Title: Targeted polar metabolites in uninfected human monocyte-derived macrophages at the start of a time course

Blood CD14+ monocytes from healthy donors were turned into macrophages by culture with M-CSF for seven days. These uninfected cells are the baseline for a study of how Leishmania donovani infection reshapes macrophage metabolism. Polar metabolites in methanol–water cell extracts were measured with a targeted triple-quadrupole panel in negative ion mode.

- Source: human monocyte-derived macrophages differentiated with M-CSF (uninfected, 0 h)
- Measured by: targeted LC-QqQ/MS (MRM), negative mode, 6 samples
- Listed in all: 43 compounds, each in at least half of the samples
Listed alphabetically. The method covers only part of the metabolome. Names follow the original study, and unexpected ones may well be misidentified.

- AMP
- Arginine
- Asparagine
- Aspartic acid
- Citrulline
- Creatinine
- Dihydroxyacetone phosphate
- Fructose 6-phosphate
- Fumaric acid
- Glucose 6-phosphate
- Glutamic acid
- Glutamine
- Glutathione
- Glutathione disulfide
- Glyceraldehyde 3-phosphate
- Guanosine
- Histidine
- Hypoxanthine
- Inosine
- Isoleucine
- Kynurenine
- Lactic acid
- Leucine
- Malic acid
- Methionine
- myo-Inositol
- NAD+
- Phenylalanine
- Proline
- Pyroglutamic acid
- Pyruvic acid
- Ribose 5-phosphate
- Ribulose 5-phosphate
- Sedoheptulose 7-phosphate
- Serine
- Threonine
- trans-4-Hydroxyproline
- trans-Aconitic acid
- Tryptophan
- Tyrosine
- Uracil
- Xanthine
- Xylulose 5-phosphate

The panel spans amino acids, glycolytic and pentose phosphate intermediates, purine nucleosides and bases, and glutathione in reduced and oxidized forms.